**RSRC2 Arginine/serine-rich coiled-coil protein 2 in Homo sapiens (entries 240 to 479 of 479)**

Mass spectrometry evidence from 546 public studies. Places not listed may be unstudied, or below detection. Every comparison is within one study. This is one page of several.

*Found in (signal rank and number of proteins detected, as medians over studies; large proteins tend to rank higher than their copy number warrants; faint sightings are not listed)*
- Panc 10.05 cells [rank 3500 of 5500 (1 study)]
- prostate cancer organoids [rank 4000 of 7100 (1 study)]
- 1BR3-hTERT cells [rank 4100 of 7400 (1 study)]
- WM239A cells [rank 4000 of 7200 (1 study)]
- tumor [rank 3800 of 6200 (1 study)]
- KG-1a cells [rank 3700 of 6000 (1 study)]
- GP2d cells [rank 3800 of 6200 (1 study)]
- SUM159PT cells [rank 3800 of 6400 (3 studies, 1400 to 4300)]
- HFFF-TERT fibroblasts (Homo sapiens with Human betaherpesvirus 5) [rank 4000 of 7000 (2 studies, 4000 to 4100)]
- A549 cells [rank 4200 of 7500 (14 studies, middle half 3400 to 4600)]
- jejunal enteroids [rank 4000 of 6700 (1 study)]
- UT-7 cells [rank 3700 of 5900 (1 study)]
- exocrine pancreas [rank 4000 of 6700 (1 study)]
- GSC456 glioblastoma stem cells [rank 4100 of 7000 (1 study)]
- SIG-M5 cells [rank 3800 of 5800 (1 study)]
- Huh7 cells [rank 4300 of 7500 (8 studies, middle half 3200 to 4500)]
- Mono-Mac-6 cells [rank 3800 of 6000 (1 study)]
- RS4;11 cells [rank 3800 of 5800 (1 study)]
- glioblastoma cells [rank 4200 of 7200 (3 studies, 4000 to 6000)]
- SW1463 cells [rank 4700 of 8600 (1 study)]
- BJ-5ta cells [rank 4000 of 6400 (1 study)]
- lung [rank 5000 of 9800 (2 studies, 4900 to 5100)]
- Caco-2 cells (Homo sapiens with Severe acute respiratory syndrome coronavirus 2) [rank 3700 of 5200 (1 study)]
- fibroblasts (Homo sapiens with Murine respirovirus) [rank 4300 of 7300 (1 study)]
- ARPE-19 cells [rank 4600 of 8300 (1 study)]
- NCI-H660 cells [rank 5000 of 9500 (1 study)]
- urothelial cells (Homo sapiens with BK polyomavirus) [rank 4500 of 7500 (1 study)]
- monocyte-derived macrophages [rank 4100 of 6300 (2 studies, 3500 to 4700)]
- OCI-AML3 cells [rank 4000 of 6000 (1 study)]
- JeKo-1 cells [rank 3900 of 5500 (1 study)]
- EBC-1 cells [rank 4400 of 7100 (1 study)]
- MRC-5 cells (Homo sapiens with Simian adenovirus Y25 with Severe acute respiratory syndrome coronavirus 2) [rank 4000 of 5900 (1 study)]
- synovial fibroblasts [rank 4000 of 6000 (1 study)]
- MRC-5 cells [rank 4000 of 5900 (1 study)]
- cancer-associated fibroblasts [rank 4200 of 6400 (1 study)]
- ME-1 cells [rank 4000 of 5800 (1 study)]
- colon cancer cells [rank 4100 of 6100 (1 study)]
- A549 cells (Homo sapiens with Simian adenovirus Y25 with Severe acute respiratory syndrome coronavirus 2) [rank 4200 of 6400 (1 study)]
- LS174T cells [rank 4100 of 6000 (1 study)]
- CD4+ T cells [rank 4600 of 7700 (2 studies, 3900 to 5300)]
- SU.86.86 cells [rank 4700 of 7900 (1 study)]
- HaCaT cells (Homo sapiens with Human alphaherpesvirus 1) [rank 4000 of 5800 (1 study)]
- MM6 cells [rank 4100 of 5900 (1 study)]
- urothelial cells [rank 4600 of 7500 (1 study)]
- HUVEC-CS cells [rank 4100 of 5900 (1 study)]
- endothelial colony forming cells [rank 4800 of 8300 (1 study)]
- bone marrow plasma cells [rank 4100 of 5900 (1 study)]
- KG-1 cells [rank 4100 of 6000 (1 study)]
- OECM-1 cells [rank 4300 of 6700 (1 study)]
- IMR-90 cells [rank 4600 of 7500 (1 study)]
- CD8+ CAR-T cells [rank 4300 of 6400 (1 study)]
- HT-29 cells [rank 4600 of 7500 (5 studies, 2100 to 5200)]
- TEX cells [rank 4400 of 6800 (1 study)]
- renal proximal tubular epithelial cells [rank 4700 of 7500 (1 study)]
- gastric cancer cell lines [rank 4700 of 7500 (1 study)]
- fibroblasts (Homo sapiens with human cytomegalovirus) [rank 4400 of 6600 (1 study)]
- A549-hACE2 cells [rank 4400 of 6700 (1 study)]
- colorectal tumor [rank 5400 of 10000 (1 study)]
- MCF7 and T47D cells [rank 4700 of 7400 (1 study)]
- NCI-H1568 cells [rank 4600 of 7200 (1 study)]
- LNCaP cells [rank 4800 of 7700 (2 studies, 4400 to 5200)]
- A549-hACE2 cells (Homo sapiens with Severe acute respiratory syndrome coronavirus 2) [rank 4500 of 6700 (1 study)]
- lentoid bodies [rank 5100 of 8700 (1 study)]
- pancreatic islets [rank 4600 of 6900 (1 study)]
- Ewing sarcoma cells [rank 4700 of 7300 (1 study)]
- renal proximal tubular epithelial cells (Homo sapiens with BK polyomavirus) [rank 4800 of 7500 (1 study)]
- SK-MEL-28 cells [rank 5800 of 11000 (1 study)]
- BT-20 cells [rank 5000 of 8100 (1 study)]
- iPSC-derived microglia [rank 4500 of 6500 (1 study)]
- retinal pigment epithelium [rank 4700 of 7100 (1 study)]
- skin tumor [rank 4500 of 6500 (1 study)]
- colon goblet cells [rank 4600 of 6800 (1 study)]
- placenta barrier model [rank 4800 of 7000 (1 study)]
- TT cells [rank 5100 of 8100 (1 study)]
- COR-L24 cells [rank 5300 of 8500 (1 study)]
- kidney tubular epithelial cells [rank 5500 of 9200 (1 study)]
- cultured cancer cells [rank 5300 of 8300 (1 study)]
- SW1990 cells [rank 4900 of 7000 (1 study)]
- SK-MEL-147 cells [rank 5300 of 8000 (1 study)]
- melanoma [rank 5100 of 7300 (1 study)]
- KYSE-270 cells [rank 5500 of 8300 (1 study)]
- NCI-H1975 cells [rank 5400 of 7900 (1 study)]
- iPSC-derived macrophages [rank 5800 of 9100 (1 study)]
- BLM cells [rank 5400 of 7700 (1 study)]

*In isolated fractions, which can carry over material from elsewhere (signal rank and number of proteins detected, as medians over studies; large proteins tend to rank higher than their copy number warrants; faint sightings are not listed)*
- HEK293F cells, nucleus [rank 580 of 5100 (1 study)]
- BEAS-2B cells, nucleus [rank 700 of 3600 (1 study)]
- naive pluripotent stem cells, chromatin [rank 1300 of 5600 (1 study)]

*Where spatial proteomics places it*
- nucleus [U2OS cells, NCI-H1568 cells, NCI-H1975 cells, NCI-H2009 cells, NCI-H727 cells, HEK293 cells, THP-1 cells, CFBE41o- cells]
- nucleosol [HCC827 cells, MCF7 cells, NCI-H322 cells]

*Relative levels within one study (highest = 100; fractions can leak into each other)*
- embryoid bodies 100, induced pluripotent stem cells 75, foreskin fibroblasts 44
- SET-2 cells 100, HEL92.1.7 cells 71, NB4 cells 64, KG-1a cells 58, down to HL-60 cells 28
- A375 cells 100, SK-MEL-1 cells 94, RPMI-7951 cells 90, SH-4 cells 79, down to SK-MEL-3 cells 40
- Huh7 cells 100, PH5CH hepatocytes 91, HLF cells 85, Hep3B cells 82, down to HuH-1 cells 45
- AsPC-1 cells 100, HPAC cells 58, MIA PaCa-2 cells 50, Panc 10.05 cells 49, down to SW1990 cells 21
- Huh7 cells 100, PH5CH cells 90, HLF cells 84, Hep3B cells 81, down to HuH-1 cells 45
- fractions of neural stem cells: nucleus 100, whole 58, cytosol 42

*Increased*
- NS1 G184R vs NS1 G184 virus (F103/M106 background) — human A549 cells — 1.8× (n=6)
- NS1 G184R vs NS1 G184 virus (dsRNA-binding mutant, F103/M106 background) — human A549 cells — 3.2× (n=6)
- 3D culture vs 2D adherent culture, control shGFP cells — human A673 Ewing sarcoma cells — 1.3× (n=3)
- embryoid bodies vs iPSCs — embryoid bodies differentiated from human hi12 iPSCs vs human hi12 induced pluripotent stem cells — 1.3× (n=3)
- neoplastic parenchyma vs histologically healthy acinar parenchyma — microdissected parenchymal regions of pancreas from pancreatic ductal adenocarcinoma patients — 4.5× (n=9)
- CSC-enriched spheroids in serum-free 3D culture vs adherent parental cells in serum-containing medium — human HCT116 colorectal cancer cells — 2.1× (n=3)
- COX6B1 knockout vs wild type — human HEK293 cells — 1.6× (n=3)
- chronic heat stress 39 °C for 1 day vs 37 °C, Hsp90α knockout — human HEK293T cells — 1.8× (n=3)
- chronic heat stress 39 °C for 1 day vs 37 °C, Hsp90β knockout — human HEK293T cells — 1.5× (n=3)
- 50 µM mitragynine (24 h) vs DMSO vehicle — human HT-29 colorectal adenocarcinoma cells — 1.8× (n=5)
- DMAG-17 (3 days) vs untreated — proliferative early-passage human IMR90 lung fibroblasts — 1.6× (n=3)
- iPSC 201B7 vs parental dermal fibroblasts — human induced pluripotent stem cells 201B7 vs human dermal fibroblasts HDF1388 in culture — 2.3× (n=3)
- chronic BRAF-inhibitor resistant vs parental, both DMSO-treated — human K029A melanoma cells — 1.3× (n=3)
- CDS2 knockout vs control sgRNA — human K562 leukemia cells — 1.7× (n=4)
- large cell neuroendocrine carcinoma vs adenocarcinoma — early-stage non-small cell lung cancer tumours — 1.3× (n=10)
- co-culture with neural progenitor cells vs spheroids alone — human MCF-7 breast cancer cells FACS-sorted from 3D spheroids — 2.5× (n=4)
- CAF-induced MDSC vs immature dendritic cells — monocyte-derived myeloid cells from healthy human blood donors — quantified only in CAF-induced MDSC (n=3)
- CDS2 knockout vs control sgRNA — human SK-MEL-2 melanoma cells — 1.8× (n=4)

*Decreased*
- 6 Gy irradiation (48 h) vs untreated, in PBRM1 knockout cells — human 1BR3-hTERT immortalized fibroblasts — 1.4× (n=2)
- bleomycin (60 ug/mL, 72 h) vs DMSO control — human A549 lung adenocarcinoma cells — 2.1× (n=5)
- EBV infection (14 days) vs uninfected — primary B cells isolated from human peripheral blood and cultured — 1.3× (n=3)
- prototypic OROV BeAn infection vs mock — brain organoids derived from human induced pluripotent stem cells — 1.6× (n=3)
- BT-549 triple-negative breast cancer cells vs non-tumorigenic MCF-10A cells — human BT-549 breast cancer cells vs human MCF-10A breast epithelial cells — 1.8× (n=9)
- STM METTL3 inhibitor vs DMSO — cultured human cells — 1.4× (n=4)
- YRDC knockdown vs control knockdown, both in high threonine medium — human GSC456 glioblastoma stem cells — 1.3× (n=4)
- gefitinib-resistant HCC827/GR vs parental HCC827 — human HCC827 lung adenocarcinoma cells — 1.8× (n=3)
- indisulam (24 h) vs DMSO — human HCT116 cells — 1.6× (n=6)
- narciclasine (24 h) vs DMSO — human HMC3 microglial cells — 2.1× (n=3)
- Torin2 (24 h) vs DMSO — human HMC3 microglial cells — 3× (n=3)
- MERS-CoV infection (24 h) vs mock — human Huh7 hepatoma cells — 1.5× (n=3)
- day 7 vs day 0 of differentiation — human imBMEP-A immortalized bone marrow erythroid progenitor cells — 1.6× (n=8)
- replicative senescent vs proliferative — NP-40-soluble fraction of human IMR90 lung fibroblasts — 1.6× (n=4)
- replicative senescent vs proliferative, both ATP-supplemented — NP-40-soluble fraction of human IMR90 lung fibroblasts — 1.6× (n=4)
- Inflachromene (5 days) vs untreated — proliferative early-passage human IMR90 lung fibroblasts — 1.8× (n=3)
- day 1 vs day 0 of neuronal differentiation — H9 human embryonic stem cells differentiating into induced neurons by NGN2 induction — 2.1× (n=2)
- day 2 vs day 0 of neuronal differentiation — H9 human embryonic stem cells differentiating into induced neurons by NGN2 induction — 2.2× (n=2)
- day 4 vs day 0 of neuronal differentiation — H9 human embryonic stem cells differentiating into induced neurons by NGN2 induction — 1.4× (n=2)
- day 8 vs day 0 of neuronal differentiation — H9 human embryonic stem cells differentiating into induced neurons by NGN2 induction — 3× (n=2); this study has 2 more such comparisons
- day 7 of neuronal induction vs undifferentiated iPSCs — human iPSC-derived cells carrying doxycycline-inducible NGN2, cultured feeder-free — 1.8× (n=3)
- day 14 of neuronal induction vs undifferentiated iPSCs — human iPSC-derived cells carrying doxycycline-inducible NGN2, cultured feeder-free — 2.1× (n=3)
- iPSC-derived endothelial cells (day 21) vs undifferentiated iPSCs — human iPSC-derived endothelial cells vs human induced pluripotent stem cells — 5× (n=3)
- day 17 of differentiation vs day 0 — human induced pluripotent stem cells differentiated into keratinocytes in culture — 1.9× (n=5)
- day 7 of neuronal differentiation vs undifferentiated iPSCs — human KOLF2.1J iPSCs differentiated into neurons in culture — 1.8× (n=5)
- day 10 of neuronal differentiation vs undifferentiated iPSCs — human KOLF2.1J iPSCs differentiated into neurons in culture — 1.6× (n=5)
- day 14 of neuronal differentiation vs undifferentiated iPSCs — human KOLF2.1J iPSCs differentiated into neurons in culture — 2× (n=5)
- day 21 of neuronal differentiation vs undifferentiated iPSCs — human KOLF2.1J iPSCs differentiated into neurons in culture — 2.3× (n=5)
- day 28 of neuronal differentiation vs undifferentiated iPSCs — human KOLF2.1J iPSCs differentiated into neurons in culture — 3× (n=5)
- day 5 vs day 3 of doxycycline-induced NGN3 differentiation — human NGN3-inducible iPSC-derived neurons (NGN3m line) differentiated in culture — 1.7× (n=3)
- HSV-1 (MOI 0.1, 5 days) vs mock infection — human iPSC-derived (KOLF2.1J) neurons differentiated for 21 days — 1.6× (n=3)
- HSV-1 (MOI 1, 5 days) vs mock infection — human iPSC-derived (KOLF2.1J) neurons differentiated for 21 days — 1.7× (n=3)
- day 11 of differentiation vs day 0 iPSCs — human Ff-I01 iPSCs differentiated into hepatocyte-like cells in 2D culture — 1.5× (n=3)
- day 13 of differentiation vs day 0 iPSCs — human Ff-I01 iPSCs differentiated into hepatocyte-like cells in 2D culture — 2.2× (n=3)
- day 17 of differentiation vs day 0 iPSCs — human Ff-I01 iPSCs differentiated into hepatocyte-like cells in 2D culture — 4.7× (n=2)
- day 21 of differentiation vs day 0 iPSCs — human Ff-I01 iPSCs differentiated into hepatocyte-like cells in 2D culture — 3.8× (n=3)
- palbociclib (7 days) vs DMSO, in serum-containing medium — human MDA-MB-231 breast cancer cells — 1.9× (n=2)
- palbociclib (7 days) vs DMSO, serum-free medium for the last 24 h — human MDA-MB-231 breast cancer cells — 1.7× (n=3)
- EZH2 inhibitor vs DMSO — human OCI-Ly18 diffuse large B cell lymphoma cells — 1.7× (n=4)
- day 59 duct-like organoids vs day 13 pancreatic progenitors — pancreatic cells differentiated in vitro from human embryonic stem cell line HUES8 — 1.4× (n=3)
- day 18 vs day 0 of neuronal induction, 2D culture — human ReNcell neural stem cells differentiated into neurons — 1.9× (n=2)
- day 8 vs day 0 of neuronal induction, 3D culture — human ReNcell neural stem cells differentiated into neurons — 1.6× (n=2)
- day 18 vs day 0 of neuronal induction, 3D culture — human ReNcell neural stem cells differentiated into neurons — 2.1× (n=2)
- palbociclib 6 days vs 2 days — human RPE1 cells arrested in G1 with palbociclib — 1.3× (n=3)
- palbociclib alone (enlarged) vs palbociclib plus Torin1 for 6 days — human RPE1 cells arrested in G1 with palbociclib — 1.4× (n=3)
- enlarged cells vs contact-inhibited cells, both in palbociclib for 6 days — human RPE1 cells arrested in G1 with palbociclib — 1.5× (n=3)
- PMA-differentiated M0 macrophages vs undifferentiated THP-1 monocytes — PMA-differentiated human THP-1 macrophages vs human THP-1 cells — 2.5× (n=3)
- DON vs untreated — human U937 promonocytic cells — 1.3× (n=3)
- DON plus prostratin vs untreated — human U937 promonocytic cells — 1.3× (n=3)
- TBXT-inhibiting DARPin D4 vs control DARPin E3_5, both with non-targeting sgRNA — human UM-Chor1 chordoma cells expressing Cas9 — 2.3× (n=3)
- etoposide-resistant WERI-ETOR vs parental WERI-RB1 — human WERI-RB1 retinoblastoma cells — 1.5× (n=5)
- aging vs control — human WI-38 fibroblast cells — 3.1×

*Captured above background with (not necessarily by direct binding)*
- DHX15 pull-down vs control IgG — immunoprecipitates from cultured human cells carrying a control Renilla sgRNA — 8.1× (n=3)
- RNase H digestion of 28S rRNA vs no RNase H — UV-crosslinked human HCT116 cells, RNA-crosslinked proteins released by targeted RNase H digestion — 4.5× (n=5)
- RNase H digestion of 3' ETS of 45S rRNA vs no RNase H — UV-crosslinked human HCT116 cells, RNA-crosslinked proteins released by targeted RNase H digestion — 2.4× (n=4)
- RNase H digestion of 5' ETS of 45S rRNA vs no RNase H — UV-crosslinked human HCT116 cells, RNA-crosslinked proteins released by targeted RNase H digestion — 2.5× (n=5)
- full-length RNPS1-TurboID vs NLS-TurboID control — streptavidin pull-downs of biotinylated proteins from human HEK293 Flp-In T-REx cells expressing FLAG-TurboID constructs — quantified only in RNPS1 full-length (n=4)
- RNPS1 C-terminal deletion-TurboID vs NLS-TurboID control — streptavidin pull-downs of biotinylated proteins from human HEK293 Flp-In T-REx cells expressing FLAG-TurboID constructs — quantified only in RNPS1 DelC (n=4)
- full-length RNPS1-UltraID vs NLS-UltraID control — streptavidin pull-downs of biotinylated proteins from human HEK293 Flp-In T-REx cells expressing Myc-UltraID constructs — quantified only in RNPS1 full-length (n=4)
- EHMT2-BirA*Flag pull-down vs BirA*Flag alone — streptavidin pull-downs from human HEK293 cells — 4.6× (n=3)
- BirA*Flag-tLT330 pull-down vs BirA*Flag alone — streptavidin pull-downs from human HEK293 cells — 3.5× (n=3)
- tLT330-BirA*Flag pull-down vs BirA*Flag alone — streptavidin pull-downs from human HEK293 cells — 4.3× (n=3)
- GFP-WDFY2 pull-down vs GFP alone — GFP-Trap pull-downs from human hTERT-RPE1 cells stably expressing GFP-WDFY2 vs GFP-Trap pull-downs from human hTERT-RPE1 cells stably expressing GFP — quantified only in GFP-WDFY2 (n=3)
- probe BG135 pull-down vs control beads — streptavidin bead pull-downs from lysate of human INA-6 myeloma cells — 430× (n=3)
- NDP52 IP vs control IP, both irradiated — human Group 3 medulloblastoma cells — quantified only in NDP52 IP irradiated (n=3)
- anti-PCGF6 pull-down vs rabbit IgG, DMSO-treated cells — RIME pull-downs from human OCI-Ly7 lymphoma cells — 4.7× (n=4)
- miniTurbo-mCherry-p62 proximity labelling vs mCherry-p62 without miniTurbo — streptavidin pull-downs of biotinylated proteins from human RPE1 cells stably expressing mCherry-p62 — 3× (n=4)
- PP-2 probe (5 µM) vs null probe (20 µM) — biotin-azide Neutravidin pull-downs of photo-crosslinked probe-labelled proteins from human SJSA-1 cells — quantified only in PP-2 probe (n=4)
- poly(I:C) vs poly(C) — nucleic acid affinity pull-downs from lysates of human THP-1 cells — 7× (n=4)

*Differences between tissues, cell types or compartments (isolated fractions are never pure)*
- membrane/organelle fraction vs cytosol, resting cells — Homo sapiens CD4+ T cells — 2.1× higher (n=3)
- nucleus vs cytoplasm in mock-infected cells — Homo sapiens cultured cells — 8.3× higher (n=4)
- fibroblasts vs iPSCs — Homo sapiens — 1.7× lower (n=3)
- foreskin fibroblasts vs H9 embryonic stem cells — Homo sapiens — 1.5× lower (n=3)
- foreskin fibroblasts vs HS980 embryonic stem cells — Homo sapiens — 1.7× lower (n=3)
- nuclear fraction vs cytoplasmic fraction — Homo sapiens HEK293F cells — 25× higher (n=4)
- nucleus vs whole cell input — human neural stem cells — 1.7× higher (n=4)
- nucleus vs cytosol — human neural stem cells — 2.2× higher (n=4)

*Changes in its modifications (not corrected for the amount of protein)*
- S104 phosphorylation (Q7L4I2): 30 min anti-IgM stimulation vs unstimulated, both with DMSO solvent — human BL-2 Burkitt lymphoma cells — 2.4× higher (n=2)
- S104 phosphorylation (Q7L4I2): MRTX1257 (24 h) vs DMSO — human NCI-H358 lung cancer cells — 2× lower (n=4)
- S104 phosphorylation (Q7L4I2): activation for 6 h vs unstimulated — human Jurkat T cells — 2.5× higher (n=3)
- S104 phosphorylation (Q7L4I2): MRTX1257 (24 h) vs DMSO — human MIA PaCa-2 pancreatic cancer cells — 1.4× lower (n=4)
- S104 phosphorylation (Q7L4I2): cisplatin for 24 h vs untreated, V5-CT45 cells — human OVCAR5 ovarian cancer cells — quantified only in CT45 cisplatin 24h (n=4)
- S104 phosphorylation (Q7L4I2): vvDD-IL2 vaccinia virus infection vs mock — human PANC-1 pancreatic carcinoma cells — 1.5× higher (n=4)
- S104 phosphorylation (Q7L4I2): 4 days vs 0 min of differentiation — human pluripotent stem cells differentiating into cerebral organoids — 1.4× higher (n=4)
- S104 phosphorylation (Q7L4I2): 8 days vs 0 min of differentiation — human pluripotent stem cells differentiating into cerebral organoids — 1.7× higher (n=4)
- S104 phosphorylation (Q7L4I2): LB-100 (4 µM, 12 h) vs untreated — human SW-480 colorectal adenocarcinoma cells — 2.1× higher (n=4)
- S104 phosphorylation (Q7L4I2): MRTX1257 (24 h) vs DMSO — human SW837 colorectal cancer cells — 1.6× lower (n=4)
- S105 phosphorylation (Q7L4I2): 30 min anti-IgM stimulation vs unstimulated, both with DMSO solvent — human BL-2 Burkitt lymphoma cells — 1.5× lower (n=2)
- S105 phosphorylation (Q7L4I2): MRTX1257 (24 h) vs DMSO — human NCI-H358 lung cancer cells — 1.8× lower (n=4)
- S105 phosphorylation (Q7L4I2): 4 days vs 0 min of differentiation — human pluripotent stem cells differentiating into cerebral organoids — 1.5× higher (n=4)
- S105 phosphorylation (Q7L4I2): 8 days vs 0 min of differentiation — human pluripotent stem cells differentiating into cerebral organoids — 2× higher (n=4)
- S105 phosphorylation (Q7L4I2): MRTX1257 (24 h) vs DMSO — human SW837 colorectal cancer cells — 1.7× lower (n=4)
- S17 phosphorylation (Q7L4I2): differentiated adipocytes (solvent) vs preadipocytes — differentiated human SGBS adipocytes at day 12 vs human SGBS preadipocytes — 2.9× lower (n=4)
- S17 phosphorylation (Q7L4I2): 4 days vs 0 min of differentiation — human pluripotent stem cells differentiating into cerebral organoids — 1.3× higher (n=4)
- S216 and/or S218 and/or T220 phosphorylation (Q7L4I2): carboplatin vs untreated, control siRNA — human 59M ovarian cancer cells — 5.7× higher (n=4)
- S216 and/or S218 and/or T220 phosphorylation (Q7L4I2): CT45 siRNA vs control siRNA, untreated — human 59M ovarian cancer cells — 1.7× higher (n=4)
- S216 and/or S218 and/or T220 phosphorylation (Q7L4I2): CT45 siRNA vs control siRNA, carboplatin — human 59M ovarian cancer cells — 3.9× lower (n=4)
- S222 phosphorylation (Q7L4I2): 18 nM carfilzomib (24 h) vs DMSO — human MM.1S multiple myeloma cells — 13× higher (n=3)
- S222 phosphorylation (Q7L4I2): LB-100 (4 µM, 12 h) vs untreated — human SW-480 colorectal adenocarcinoma cells — 2.7× higher (n=4)
- S27 phosphorylation (Q7L4I2): ionizing irradiation vs not irradiated, scrambled shRNA — human ACHN kidney cancer cells with scrambled shRNA — 11× higher (n=4)
- S30 phosphorylation (Q7L4I2): 30 min anti-IgM stimulation vs unstimulated, both with DMSO solvent — human BL-2 Burkitt lymphoma cells — 1.4× lower (n=2)
- S30 phosphorylation (Q7L4I2): monkeypox virus infection (24 h) vs mock — human foreskin fibroblast HFF-1 cells — 2.5× higher (n=5)
- S30 phosphorylation (Q7L4I2): hypoxia and glucose deprivation vs normoxia and glucose-replete — human T24 bladder cancer cells — 2.6× higher (n=3)
- S32 phosphorylation (Q7L4I2): monkeypox virus infection (24 h) vs mock — human foreskin fibroblast HFF-1 cells — 3× higher (n=5)
- S32 phosphorylation (Q7L4I2): okadaic acid vs untreated — human retinal pigment epithelial cells — 1.5× lower (n=3)
- S32 phosphorylation (Q7L4I2): DYRK1A(WT)-SFB overexpression vs parental — human RPE-1 retinal pigment epithelial cells — 1.3× lower (n=4)
- S32 phosphorylation (Q7L4I2): kinase-dead DYRK1A(K188R)-SFB vs wild-type DYRK1A-SFB overexpression — human RPE-1 retinal pigment epithelial cells — 1.3× higher (n=4)
- S32 phosphorylation (Q7L4I2): differentiated adipocytes (solvent) vs preadipocytes — differentiated human SGBS adipocytes at day 12 vs human SGBS preadipocytes — 3× lower (n=4)
- S376 phosphorylation (Q7L4I2): 10% serum (10 min) vs untreated — human DLD-1 cells — 3.7× lower (n=4)
- S4 phosphorylation (Q7L4I2): hypoxia and glucose deprivation vs normoxia and glucose-replete — human 5637 bladder cancer cells — 1.6× higher (n=3)
- S4 phosphorylation (Q7L4I2): CT45 siRNA vs control siRNA, untreated — human 59M ovarian cancer cells — 2.3× lower (n=4)
- S4 phosphorylation (Q7L4I2): CT45 siRNA vs control siRNA, carboplatin — human 59M ovarian cancer cells — 1.9× lower (n=4)
- S4 phosphorylation (Q7L4I2): cisplatin for 24 h vs untreated, V5-CT45 cells — human OVCAR5 ovarian cancer cells — 1.7× lower (n=4)
- S4 phosphorylation (Q7L4I2): SCF (8 min) vs untreated — human skin-derived mast cells cultured from skin — 4.3× lower (n=3)
- S4 phosphorylation (Q7L4I2): SCF (30 min) vs untreated — human skin-derived mast cells cultured from skin — 4× lower (n=3)
- S4 phosphorylation (Q7L4I2): SCF (8 min) vs untreated — human skin-derived mast cells cultured from foreskin tissue — 4.3× lower (n=3)
- S4 phosphorylation (Q7L4I2): SCF (30 min) vs untreated — human skin-derived mast cells cultured from foreskin tissue — 4× lower (n=3)
- S4 phosphorylation (Q7L4I2): 8 days vs 0 min of differentiation — human pluripotent stem cells differentiating into cerebral organoids — 1.4× higher (n=4)
- S4 phosphorylation (Q7L4I2): hypoxia and glucose deprivation vs normoxia and glucose-replete — human T24 bladder cancer cells — 2× higher (n=3)
- S85 phosphorylation (Q7L4I2): 4 days vs 0 min of differentiation — human pluripotent stem cells differentiating into cerebral organoids — 1.7× higher (n=4)
- S85 phosphorylation (Q7L4I2): 8 days vs 0 min of differentiation — human pluripotent stem cells differentiating into cerebral organoids — 1.8× higher (n=4)
- S94 phosphorylation (Q7L4I2): 8 days vs 0 min of differentiation — human pluripotent stem cells differentiating into cerebral organoids — 1.6× higher (n=4)
- T16 phosphorylation (Q7L4I2): activation for 6 h vs unstimulated — human Jurkat T cells — 2.4× lower (n=3)
- T220 and/or S222 phosphorylation (Q7L4I2): okadaic acid vs untreated — human retinal pigment epithelial cells — 1.5× lower (n=3)
- T6 phosphorylation (Q7L4I2): MRTX1257 (72 h) vs DMSO — human NCI-H358 lung cancer cells — 1.4× lower (n=4)
- T6 phosphorylation (Q7L4I2): 4 days vs 0 min of differentiation — human pluripotent stem cells differentiating into cerebral organoids — 1.6× higher (n=4)